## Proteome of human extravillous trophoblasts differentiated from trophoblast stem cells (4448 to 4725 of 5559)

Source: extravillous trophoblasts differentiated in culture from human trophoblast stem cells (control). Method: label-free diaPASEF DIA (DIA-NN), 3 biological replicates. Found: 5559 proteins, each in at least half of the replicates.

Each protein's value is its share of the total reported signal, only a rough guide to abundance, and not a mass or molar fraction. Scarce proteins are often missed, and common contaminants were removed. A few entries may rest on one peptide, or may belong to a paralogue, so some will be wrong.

4448. Myomegalin (PDE4DIP) [Q5VU43]; 18 ppm
4449. tRNA-dihydrouridine(20) synthase [NAD(P)+]-like (DUS2) [Q9NX74]; 18 ppm
4450. Ras-related GTP-binding protein A (RRAGA) [Q7L523]; 18 ppm
4451. COMM domain-containing protein 8 (COMMD8) [Q9NX08]; 18 ppm
4452. Ribosome quality control complex subunit TCF25 (TCF25) [Q9BQ70]; 18 ppm
4453. Nidogen-2 (NID2) [Q14112]; 18 ppm, seen in 2 of 3
4454. D-aminoacyl-tRNA deacylase 1 (DTD1) [Q8TEA8]; 18 ppm
4455. B-cell CLL/lymphoma 7 protein family member C (BCL7C) [Q8WUZ0]; 18 ppm, seen in 2 of 3
4456. Dystrophin (DMD) [P11532]; 18 ppm
4457. Myeloid leukemia factor 2 (MLF2) [Q15773]; 18 ppm
4458. COMM domain-containing protein 3 (COMMD3) [Q9UBI1]; 18 ppm
4459. Carbamoyl-phosphate synthase [ammonia], mitochondrial (CPS1) [P31327]; 18 ppm
4460. tRNA wybutosine-synthesizing protein 5 (TYW5) [A2RUC4]; 18 ppm
4461. 1-phosphatidylinositol 4,5-bisphosphate phosphodiesterase gamma-2 (PLCG2) [P16885]; 18 ppm
4462. Charged multivesicular body protein 4c (CHMP4C) [Q96CF2]; 18 ppm
4463. Leucine-rich repeat flightless-interacting protein 2 (LRRFIP2) [Q9Y608]; 18 ppm
4464. WD repeat-containing protein 36 (WDR36) [Q8NI36]; 18 ppm
4465. Mothers against decapentaplegic homolog 4 (SMAD4) [Q13485]; 18 ppm
4466. IQ motif and SEC7 domain-containing protein 1 (IQSEC1) [Q6DN90]; 17 ppm
4467. Golgi SNAP receptor complex member 2 (GOSR2) [O14653]; 17 ppm
4468. Inositol polyphosphate 5-phosphatase K (INPP5K) [Q9BT40]; 17 ppm
4469. Ectonucleoside triphosphate diphosphohydrolase 4 (ENTPD4) [Q9Y227]; 17 ppm
4470. Ribosome biogenesis protein BMS1 homolog (BMS1) [Q14692]; 17 ppm
4471. Hypoxia-inducible factor 1-alpha inhibitor (HIF1AN) [Q9NWT6]; 17 ppm
4472. ATPase family gene 2 protein homolog B (AFG2B) [Q9BVQ7]; 17 ppm
4473. Paired amphipathic helix protein Sin3b (SIN3B) [O75182]; 17 ppm
4474. WD repeat-containing protein 20 (WDR20) [Q8TBZ3]; 17 ppm
4475. Exocyst complex component 6 (EXOC6/EXOC6B) [Q8TAG9]; 17 ppm, seen in 2 of 3
4476. Acetyl-coenzyme A synthetase 2-like, mitochondrial (ACSS1) [Q9NUB1]; 17 ppm
4477. Corrinoid adenosyltransferase MMAB (MMAB) [Q96EY8]; 17 ppm
4478. Sodium/hydrogen exchanger 8 (SLC9A8) [Q9Y2E8]; 17 ppm
4479. RNA-binding motif, single-stranded-interacting protein 1 (RBMS1/RBMS3) [P29558]; 17 ppm
4480. Polymerase delta-interacting protein 3 (POLDIP3) [Q9BY77]; 17 ppm
4481. Phosphorylated adapter RNA export protein (PHAX) [Q9H814]; 17 ppm
4482. Nucleolar GTP-binding protein 2 (GNL2) [Q13823]; 17 ppm
4483. Mitochondrial import inner membrane translocase subunit Tim8 A (TIMM8A) [O60220]; 17 ppm
4484. RalBP1-associated Eps domain-containing protein 1 (REPS1) [Q96D71]; 17 ppm
4485. Sarcolemmal membrane-associated protein (SLMAP) [Q14BN4]; 17 ppm
4486. Rab GTPase-binding effector protein 2 (RABEP2) [Q9H5N1]; 17 ppm
4487. Guanine nucleotide-binding protein subunit beta-4 (GNB4) [Q9HAV0]; 17 ppm
4488. Ferrochelatase, mitochondrial (FECH) [P22830]; 17 ppm
4489. Eukaryotic translation initiation factor 2D (EIF2D) [P41214]; 17 ppm
4490. Kanadaptin (SLC4A1AP) [Q9BWU0]; 17 ppm
4491. Vesicle transport through interaction with t-SNAREs homolog 1A (VTI1A) [Q96AJ9]; 17 ppm
4492. Telomere length regulation protein TEL2 homolog (TELO2) [Q9Y4R8]; 17 ppm, seen in 2 of 3
4493. Embigin (EMB) [Q6PCB8]; 17 ppm
4494. Glutamyl-tRNA(Gln) amidotransferase subunit C, mitochondrial (GATC) [O43716]; 17 ppm
4495. Phosphomannomutase 1 (PMM1) [Q92871]; 17 ppm
4496. Polyamine-transporting ATPase 13A3 (ATP13A3) [Q9H7F0]; 17 ppm
4497. Nuclear envelope pore membrane protein POM 121C (POM121C/POM121) [A8CG34]; 17 ppm
4498. Phosducin-like protein (PDCL) [Q13371]; 17 ppm, seen in 2 of 3
4499. WD repeat-containing protein 44 (WDR44) [Q5JSH3]; 17 ppm
4500. E3 ubiquitin-protein ligase LRSAM1 (LRSAM1) [Q6UWE0]; 17 ppm
4501. [Pyruvate dehydrogenase [acetyl-transferring]]-phosphatase 1, mitochondrial (PDP1) [Q9P0J1]; 17 ppm
4502. Cleavage and polyadenylation specificity factor subunit 4 (CPSF4) [O95639]; 17 ppm
4503. Acyl-CoA-binding domain-containing protein 5 (ACBD5) [Q5T8D3]; 17 ppm
4504. Uracil-DNA glycosylase (UNG) [P13051]; 17 ppm, seen in 2 of 3
4505. Threonylcarbamoyl-AMP synthase (YRDC) [Q86U90]; 17 ppm
4506. Genetic suppressor element 1 (GSE1) [Q14687]; 17 ppm
4507. Solute carrier family 25 member 36 (SLC25A36/SLC25A33) [Q96CQ1]; 17 ppm
4508. Nectin-3 (NECTIN3) [Q9NQS3]; 17 ppm
4509. Myosin light chain 3 (MYL3/MYL4) [P08590]; 17 ppm
4510. Exonuclease 3'-5' domain-containing protein 2 (EXD2) [Q9NVH0]; 17 ppm
4511. ATPase WRNIP1 (WRNIP1) [Q96S55]; 17 ppm
4512. Ras GTPase-activating-like protein IQGAP2 (IQGAP2) [Q13576]; 17 ppm
4513. X antigen family member 2 (XAGE2) [Q96GT9]; 17 ppm
4514. Vesicle transport protein USE1 (USE1) [Q9NZ43]; 17 ppm
4515. Protein ITPRID2 (ITPRID2) [P28290]; 17 ppm
4516. C-Maf-inducing protein (CMIP) [Q8IY22]; 17 ppm
4517. Ubiquinol-cytochrome c reductase complex assembly factor 2 (UQCC2) [Q9BRT2]; 17 ppm
4518. Nucleolus and neural progenitor protein (NEPRO) [Q6NW34]; 17 ppm
4519. Pyridoxine-5'-phosphate oxidase (PNPO) [Q9NVS9]; 17 ppm, seen in 2 of 3
4520. TBC1 domain family member 13 (TBC1D13) [Q9NVG8]; 17 ppm
4521. E3 ubiquitin-protein ligase UBR2 (UBR2) [Q8IWV8]; 17 ppm
4522. Nuclear transcription factor Y subunit beta (NFYB) [P25208]; 17 ppm
4523. Probable D-lactate dehydrogenase, mitochondrial (LDHD) [Q86WU2]; 17 ppm
4524. Cohesin subunit SA-1 (STAG1) [Q8WVM7]; 17 ppm
4525. Ribosomal protein uL30-like (RPL7L1) [Q6DKI1]; 17 ppm
4526. Integrator complex subunit 7 (INTS7) [Q9NVH2]; 17 ppm
4527. Rho GTPase-activating protein 5 (ARHGAP5) [Q13017]; 17 ppm
4528. Palmitoyltransferase ZDHHC5 (ZDHHC5) [Q9C0B5]; 17 ppm
4529. Inositol 1,4,5-trisphosphate-gated calcium channel ITPR3 (ITPR3) [Q14573]; 17 ppm
4530. Serine/threonine-protein phosphatase 2A 55 kDa regulatory subunit B delta isoform (PPP2R2D) [Q66LE6]; 17 ppm
4531. Golgi pH regulator A (GPR89A/GPR89B) [B7ZAQ6]; 17 ppm
4532. 5'-AMP-activated protein kinase subunit beta-2 (PRKAB2) [O43741]; 17 ppm
4533. Vacuolar protein sorting-associated protein 37A (VPS37A) [Q8NEZ2]; 17 ppm
4534. U8 snoRNA-decapping enzyme (NUDT16) [Q96DE0]; 17 ppm, seen in 2 of 3
4535. Protein deacetylase HDAC6 (HDAC6) [Q9UBN7]; 17 ppm
4536. Erbin (ERBIN) [Q96RT1]; 17 ppm
4537. Tudor and KH domain-containing protein (TDRKH) [Q9Y2W6]; 17 ppm
4538. Matrix metalloproteinase-15 (MMP15) [P51511]; 17 ppm, seen in 2 of 3
4539. Cytospin-A (SPECC1L) [Q69YQ0]; 17 ppm
4540. RWD domain-containing protein 4 (RWDD4) [Q6NW29]; 17 ppm
4541. FK506-binding protein 15 (FKBP15) [Q5T1M5]; 17 ppm
4542. Ras-related protein Rab-17 (RAB17) [Q9H0T7]; 17 ppm, seen in 2 of 3
4543. Beta-1,4-galactosyltransferase 3 (B4GALT3) [O60512]; 17 ppm
4544. CDKN2A-interacting protein (CDKN2AIP) [Q9NXV6]; 17 ppm
4545. GRIP and coiled-coil domain-containing protein 1 (GCC1) [Q96CN9]; 17 ppm
4546. Protein AATF (AATF) [Q9NY61]; 17 ppm
4547. Protein C19orf12 (C19orf12) [Q9NSK7]; 16 ppm
4548. PHD and RING finger domain-containing protein 1 (PHRF1) [Q9P1Y6]; 16 ppm
4549. BPTF-associated chromatin complex component 1 (BACC1) [Q8IXM2]; 16 ppm
4550. Ribosome-releasing factor 2, mitochondrial (GFM2) [Q969S9]; 16 ppm
4551. Monoacylglycerol lipase ABHD6 (ABHD6) [Q9BV23]; 16 ppm
4552. Ceramide synthase 6 (CERS6/CERS5) [Q6ZMG9]; 16 ppm, seen in 2 of 3
4553. Rap guanine nucleotide exchange factor 6 (RAPGEF6/RAPGEF2) [Q8TEU7]; 16 ppm, seen in 2 of 3
4554. Protein ARK2N (ARK2N) [Q96B23]; 16 ppm
4555. Tetratricopeptide repeat protein 19, mitochondrial (TTC19) [Q6DKK2]; 16 ppm
4556. Protein argonaute-1 (AGO1) [Q9UL18]; 16 ppm
4557. Oxysterol-binding protein-related protein 8 (OSBPL8) [Q9BZF1]; 16 ppm
4558. Vacuolar protein sorting-associated protein 37B (VPS37B) [Q9H9H4]; 16 ppm
4559. Uridine-cytidine kinase 2 (UCK2/UCK1) [Q9BZX2]; 16 ppm, seen in 2 of 3
4560. Mitochondrial import inner membrane translocase subunit Tim23 (TIMM23/TIMM23B) [O14925]; 16 ppm
4561. RELT-like protein 1 (RELL1) [Q8IUW5]; 16 ppm, seen in 2 of 3
4562. 3-oxoacyl-[acyl-carrier-protein] synthase, mitochondrial (OXSM) [Q9NWU1]; 16 ppm
4563. Metal transporter CNNM4 (CNNM4) [Q6P4Q7]; 16 ppm
4564. Lysosomal acid lipase/cholesteryl ester hydrolase (LIPA) [P38571]; 16 ppm
4565. Protein adenylyltransferase SelO, mitochondrial (SELENOO) [Q9BVL4]; 16 ppm
4566. Centrosomal protein of 170 kDa protein B (CEP170B) [Q9Y4F5]; 16 ppm
4567. Desmoglein-3 (DSG3) [P32926]; 16 ppm
4568. Choline O-acetyltransferase (CHAT) [P28329]; 16 ppm, seen in 2 of 3
4569. Inhibin alpha chain (INHA) [P05111]; 16 ppm
4570. Target of EGR1 protein 1 (TOE1) [Q96GM8]; 16 ppm
4571. Ubiquitin-conjugating enzyme E2 Q1 (UBE2Q1) [Q7Z7E8]; 16 ppm
4572. Ubiquinone biosynthesis protein COQ9, mitochondrial (COQ9) [O75208]; 16 ppm
4573. NAD(P)H oxidoreductase RTN4IP1, mitochondrial (RTN4IP1) [Q8WWV3]; 16 ppm
4574. Protein polybromo-1 (PBRM1) [Q86U86]; 16 ppm
4575. Mitochondrial outer membrane protein SLC25A46 (SLC25A46) [Q96AG3]; 16 ppm
4576. Anaphase-promoting complex subunit 4 (ANAPC4) [Q9UJX5]; 16 ppm
4577. Importin-8 (IPO8) [O15397]; 16 ppm
4578. Rab GTPase-activating protein 1-like (RABGAP1L) [Q5R372]; 16 ppm
4579. Grainyhead-like protein 1 homolog (GRHL1) [Q9NZI5]; 16 ppm
4580. Mothers against decapentaplegic homolog 2 (SMAD2) [Q15796]; 16 ppm, seen in 2 of 3
4581. Dynein light chain 2, cytoplasmic (DYNLL2) [Q96FJ2]; 16 ppm
4582. Caspase-8 (CASP8) [Q14790]; 16 ppm
4583. TBC1 domain family member 22A (TBC1D22A) [Q8WUA7]; 16 ppm
4584. Thioredoxin-related transmembrane protein 4 (TMX4) [Q9H1E5]; 16 ppm, seen in 2 of 3
4585. F-box/LRR-repeat protein 15 (FBXL15) [Q9H469]; 16 ppm
4586. DNA damage-binding protein 2 (DDB2) [Q92466]; 16 ppm
4587. Inositol hexakisphosphate kinase 1 (IP6K1) [Q92551]; 16 ppm
4588. Probable ATP-dependent RNA helicase DDX28 (DDX28) [Q9NUL7]; 16 ppm
4589. Rho GTPase-activating protein 12 (ARHGAP12) [Q8IWW6]; 16 ppm
4590. Large ribosomal subunit protein mL64 (GADD45GIP1) [Q8TAE8]; 16 ppm
4591. Solute carrier family 23 member 2 (SLC23A2) [Q9UGH3]; 16 ppm
4592. Inositol 1,4,5-trisphosphate receptor-interacting protein-like 2 (ITPRIPL2) [Q3MIP1]; 16 ppm
4593. Chromodomain-helicase-DNA-binding protein 1 (CHD1/CHD2/CHD9/…) [O14646]; 16 ppm
4594. Triple functional domain protein (TRIO) [O75962]; 16 ppm
4595. Inositol polyphosphate-4-phosphatase type I A (INPP4A) [Q96PE3]; 16 ppm
4596. Protein Shroom2 (SHROOM2) [Q13796]; 16 ppm
4597. Nucleolar protein 9 (NOP9) [Q86U38]; 16 ppm
4598. WASH complex subunit 1 (WASHC1/WASH3P/WASH2P/…) [A8K0Z3]; 16 ppm
4599. WD repeat domain phosphoinositide-interacting protein 3 (WDR45B) [Q5MNZ6]; 16 ppm
4600. Sphingolipid delta(4)-desaturase DES1 (DEGS1) [O15121]; 16 ppm
4601. Zinc finger protein 638 (ZNF638) [Q14966]; 16 ppm
4602. C-type lectin domain family 1 member A (CLEC1A) [Q8NC01]; 16 ppm
4603. DNA-directed RNA polymerase I subunit RPA1 (POLR1A) [O95602]; 16 ppm
4604. Aggrecan core protein (ACAN) [P16112]; 16 ppm, seen in 2 of 3
4605. Serine/threonine-protein kinase WNK2 (WNK2) [Q9Y3S1]; 16 ppm
4606. Endogenous retrovirus group V member 1 Env polyprotein (ERVV-1/ERVV-2) [B6SEH8]; 16 ppm
4607. Apoptosis-stimulating of p53 protein 2 (TP53BP2) [Q13625]; 16 ppm
4608. Glucoside xylosyltransferase 1 (GXYLT1) [Q4G148]; 16 ppm
4609. 182 kDa tankyrase-1-binding protein (TNKS1BP1) [Q9C0C2]; 16 ppm
4610. Wee1-like protein kinase (WEE1) [P30291]; 16 ppm
4611. Ras-associated and pleckstrin homology domains-containing protein 1 (RAPH1) [Q70E73]; 16 ppm
4612. Pseudouridylate synthase RPUSD2 (RPUSD2) [Q8IZ73]; 16 ppm
4613. Proline-rich protein 9 (PRR9) [Q5T870]; 16 ppm
4614. SWI/SNF-related matrix-associated actin-dependent regulator of chromatin subfamily A member 1 (SMARCA1) [P28370]; 16 ppm, seen in 2 of 3
4615. N-acetylgalactosamine-6-sulfatase (GALNS) [P34059]; 16 ppm
4616. Protein mono-ADP-ribosyltransferase PARP14 (PARP14) [Q460N5]; 16 ppm
4617. Ribosomal oxygenase 2 (RIOX2) [Q8IUF8]; 16 ppm
4618. Protein phosphatase EYA3 (EYA3) [Q99504]; 16 ppm, seen in 2 of 3
4619. V-type proton ATPase 116 kDa subunit a 2 (ATP6V0A2) [Q9Y487]; 16 ppm
4620. Integrator complex assembly factor BRAT1 (BRAT1) [Q6PJG6]; 16 ppm
4621. E3 ubiquitin-protein ligase PPP1R11 (PPP1R11) [O60927]; 16 ppm
4622. PAX3- and PAX7-binding protein 1 (PAXBP1) [Q9Y5B6]; 16 ppm
4623. U3 small nucleolar RNA-associated protein 25 homolog (UTP25) [Q68CQ4]; 16 ppm, seen in 2 of 3
4624. Protocadherin-1 (PCDH1) [Q08174]; 16 ppm
4625. Zinc finger CCCH-type with G patch domain-containing protein (ZGPAT) [Q8N5A5]; 16 ppm
4626. Endothelial cell-selective adhesion molecule (ESAM) [Q96AP7]; 16 ppm
4627. Serine incorporator 3 (SERINC3) [Q13530]; 16 ppm
4628. Phospholipase D2 (PLD2) [O14939]; 16 ppm
4629. Terminal nucleotidyltransferase 5A (TENT5A) [Q96IP4]; 16 ppm
4630. Transcription initiation factor TFIID subunit 5 (TAF5) [Q15542]; 16 ppm
4631. Translational activator of cytochrome c oxidase 1 (TACO1) [Q9BSH4]; 16 ppm
4632. SWI/SNF-related matrix-associated actin-dependent regulator of chromatin subfamily E member 1-related (HMG20B) [Q9P0W2]; 16 ppm
4633. E3 ubiquitin-protein ligase RNF31 (RNF31) [Q96EP0]; 16 ppm, seen in 2 of 3
4634. Dysferlin (DYSF/MYOF) [O75923]; 15 ppm
4635. Death-inducer obliterator 1 (DIDO1) [Q9BTC0]; 15 ppm
4636. Chromodomain-helicase-DNA-binding protein 8 (CHD8) [Q9HCK8]; 15 ppm
4637. Tyrosine-protein kinase JAK1 (JAK1) [P23458]; 15 ppm
4638. Chromodomain-helicase-DNA-binding protein 1-like (CHD1L) [Q86WJ1]; 15 ppm
4639. Ubiquinol-cytochrome c reductase complex assembly factor 1 (UQCC1) [Q9NVA1]; 15 ppm
4640. La-related protein 1B (LARP1B/LARP1) [Q659C4]; 15 ppm
4641. Mth938 domain-containing protein (AAMDC) [Q9H7C9]; 15 ppm
4642. Periodic tryptophan protein 2 homolog (PWP2) [Q15269]; 15 ppm
4643. Cytochrome b-245 light chain (CYBA) [P13498]; 15 ppm, seen in 2 of 3
4644. Transmembrane reductase CYB561D2 (CYB561D2) [O14569]; 15 ppm
4645. Ectonucleotide pyrophosphatase/phosphodiesterase family member 1 (ENPP1) [P22413]; 15 ppm, seen in 2 of 3
4646. Tetraspanin-15 (TSPAN15) [O95858]; 15 ppm
4647. mRNA export factor GLE1 (GLE1) [Q53GS7]; 15 ppm, seen in 2 of 3
4648. Glycolipid transfer protein (GLTP) [Q9NZD2]; 15 ppm
4649. E3 ubiquitin-protein ligase XIAP (XIAP) [P98170]; 15 ppm
4650. Mevalonate kinase (MVK) [Q03426]; 15 ppm
4651. Neuroguidin (NGDN) [Q8NEJ9]; 15 ppm
4652. Uncharacterized protein CXorf38 (CXorf38) [Q8TB03]; 15 ppm
4653. Anaphase-promoting complex subunit 7 (ANAPC7) [Q9UJX3]; 15 ppm
4654. G patch domain-containing protein 8 (GPATCH8) [Q9UKJ3]; 15 ppm
4655. Ubiquitin carboxyl-terminal hydrolase 19 (USP19) [O94966]; 15 ppm
4656. HEAT repeat-containing protein 5B (HEATR5B) [Q9P2D3]; 15 ppm
4657. Epsin-3 (EPN3/EPN1) [Q9H201]; 15 ppm
4658. Malonyl-CoA decarboxylase, mitochondrial (MLYCD) [O95822]; 15 ppm
4659. Vacuolar protein sorting-associated protein 8 homolog (VPS8) [Q8N3P4]; 15 ppm
4660. Nucleolar protein 6 (NOL6) [Q9H6R4]; 15 ppm
4661. G/T mismatch-specific thymine DNA glycosylase (TDG) [Q13569]; 15 ppm
4662. Nucleolar complex protein 3 homolog (NOC3L) [Q8WTT2]; 15 ppm
4663. Serine/threonine-protein kinase RIO3 (RIOK3) [O14730]; 15 ppm
4664. SH3 domain-containing protein 19 (SH3D19) [Q5HYK7]; 15 ppm
4665. TOX high mobility group box family member 3 (TOX3/TOX4/TOX) [O15405]; 15 ppm
4666. Leucine-rich repeat and calponin homology domain-containing protein 1 (LRCH1) [Q9Y2L9]; 15 ppm
4667. Abscission/NoCut checkpoint regulator (ZFYVE19) [Q96K21]; 15 ppm, seen in 2 of 3
4668. RILP-like protein 1 (RILPL1) [Q5EBL4]; 15 ppm
4669. Coiled-coil domain-containing protein 186 (CCDC186) [Q7Z3E2]; 15 ppm
4670. Protein S100-A9 (S100A9) [P06702]; 15 ppm
4671. Rho GTPase-activating protein 10 (ARHGAP10) [A1A4S6]; 15 ppm
4672. Prolyl 3-hydroxylase 2 (P3H2) [Q8IVL5]; 15 ppm
4673. Ubiquitin carboxyl-terminal hydrolase 12 (USP12/USP46) [O75317]; 15 ppm
4674. Arf-GAP with Rho-GAP domain, ANK repeat and PH domain-containing protein 1 (ARAP1) [Q96P48]; 15 ppm
4675. RING finger protein 214 (RNF214) [Q8ND24]; 15 ppm
4676. Metal cation symporter ZIP14 (SLC39A14) [Q15043]; 15 ppm
4677. E3 ubiquitin-protein ligase RNF170 (RNF170) [Q96K19]; 15 ppm
4678. Signal transducer and activator of transcription 6 (STAT6) [P42226]; 15 ppm
4679. Calpain-7 (CAPN7) [Q9Y6W3]; 15 ppm
4680. Palmitoyltransferase ZDHHC13 (ZDHHC13) [Q8IUH4]; 15 ppm
4681. 5'-3' exoribonuclease 1 (XRN1) [Q8IZH2]; 15 ppm
4682. Ribonuclease P protein subunit p29 (POP4) [O95707]; 15 ppm
4683. Regulatory-associated protein of mTOR (RPTOR) [Q8N122]; 15 ppm
4684. Bromodomain-containing protein 2 (BRD2) [P25440]; 15 ppm
4685. Pregnancy-specific beta-1-glycoprotein 5 (PSG5) [Q15238]; 15 ppm, seen in 2 of 3
4686. Septin-10 (SEPTIN10) [Q9P0V9]; 15 ppm
4687. Diacylglycerol kinase zeta (DGKZ) [Q13574]; 15 ppm
4688. Syndetin (VPS50) [Q96JG6]; 15 ppm
4689. Diphthine methyl ester synthase (DPH5) [Q9H2P9]; 15 ppm, seen in 2 of 3
4690. Target of rapamycin complex subunit LST8 (MLST8) [Q9BVC4]; 15 ppm
4691. Protein YIPF2 (YIPF2) [Q9BWQ6]; 15 ppm
4692. Exportin-6 (XPO6) [Q96QU8]; 15 ppm
4693. UDP-N-acetylhexosamine pyrophosphorylase-like protein 1 (UAP1L1) [Q3KQV9]; 15 ppm
4694. TBC1 domain family member 2B (TBC1D2B) [Q9UPU7]; 15 ppm
4695. Solute carrier family 12 member 9 (SLC12A9) [Q9BXP2]; 15 ppm
4696. Synaptojanin-2 (SYNJ2) [O15056]; 15 ppm
4697. Rhomboid domain-containing protein 2 (RHBDD2) [Q6NTF9]; 15 ppm
4698. N-acetylgalactosaminyltransferase 7 (GALNT7) [Q86SF2]; 15 ppm
4699. Latexin (LXN) [Q9BS40]; 15 ppm
4700. WD repeat-containing protein 13 (WDR13) [Q9H1Z4]; 15 ppm
4701. Recombining binding protein suppressor of hairless (RBPJ) [Q06330]; 15 ppm
4702. Prolyl endopeptidase FAP (FAP) [Q12884]; 15 ppm
4703. Desumoylating isopeptidase 1 (DESI1) [Q6ICB0]; 15 ppm, seen in 2 of 3
4704. Peptidyl-glycine alpha-amidating monooxygenase (PAM) [P19021]; 15 ppm
4705. UPF0729 protein C18orf32 (C18orf32) [Q8TCD1]; 15 ppm, seen in 2 of 3
4706. Protein KIBRA (WWC1) [Q8IX03]; 15 ppm
4707. Vesicle transport protein GOT1B (GOLT1B) [Q9Y3E0]; 15 ppm
4708. Probable RNA-binding protein 19 (RBM19) [Q9Y4C8]; 15 ppm
4709. Zinc finger protein ubi-d4 (DPF2) [Q92785]; 15 ppm, seen in 2 of 3
4710. Ubiquitin thioesterase OTU1 (YOD1) [Q5VVQ6]; 15 ppm, seen in 2 of 3
4711. 3-ketodihydrosphingosine reductase (KDSR) [Q06136]; 15 ppm
4712. Receptor-type tyrosine-protein phosphatase alpha (PTPRA) [P18433]; 15 ppm
4713. Anaphase-promoting complex subunit 5 (ANAPC5) [Q9UJX4]; 15 ppm
4714. Histone deacetylase complex subunit SAP130 (SAP130) [Q9H0E3]; 15 ppm, seen in 2 of 3
4715. Anaphase-promoting complex subunit 2 (ANAPC2) [Q9UJX6]; 15 ppm
4716. Malonyl-CoA-acyl carrier protein transacylase, mitochondrial (MCAT) [Q8IVS2]; 15 ppm
4717. Non-lysosomal glucosylceramidase (GBA2) [Q9HCG7]; 15 ppm
4718. Oxidized purine nucleoside triphosphate hydrolase (NUDT1) [P36639]; 15 ppm
4719. Melanoma-associated antigen B2 (MAGEB2/MAGEB4/MAGEC2/…) [O15479]; 15 ppm, seen in 2 of 3
4720. OX-2 membrane glycoprotein (CD200) [P41217]; 15 ppm
4721. Protein ENL (MLLT1) [Q03111]; 15 ppm
4722. Regulation of nuclear pre-mRNA domain-containing protein 1A (RPRD1A) [Q96P16]; 15 ppm, seen in 2 of 3
4723. Zinc finger CCCH domain-containing protein 7B (ZC3H7B) [Q9UGR2]; 15 ppm
4724. Echinoderm microtubule-associated protein-like 3 (EML3) [Q32P44]; 15 ppm
4725. Replication factor C subunit 1 (RFC1) [P35251]; 15 ppm